Y-box-binding protein 1 (ybx1) in Danio rerio

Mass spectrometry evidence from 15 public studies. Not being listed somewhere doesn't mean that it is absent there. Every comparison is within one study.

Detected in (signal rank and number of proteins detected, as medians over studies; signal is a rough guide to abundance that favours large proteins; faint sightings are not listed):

• larval trunk — #88 of 5700 (1 study)
• embryo — #240 of 5700 (2 studies, 72 to 400)
• PAC2 cells — #320 of 6400 (1 study)
• endothelial cells — #200 of 2000 (1 study)
• liver — #450 of 5200 (1 study)
• retina — #240 of 1300 (1 study)
• atrium — #720 of 5300 (1 study)
• ventricle — #710 of 5000 (1 study)
• larva — #390 of 1300 (3 studies, 360 to 620)
• brain — #310 of 800 (1 study)
• heart atrium — #370 of 830 (1 study)
• eye — #1100 of 2700 (1 study)
• sperm — #1900 of 4700 (1 study)

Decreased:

• day 28 (late stationary phase) vs day 4 (early exponential phase), in zebrafish PAC2 embryonic cell line cultured cells: 1.5x (n=3)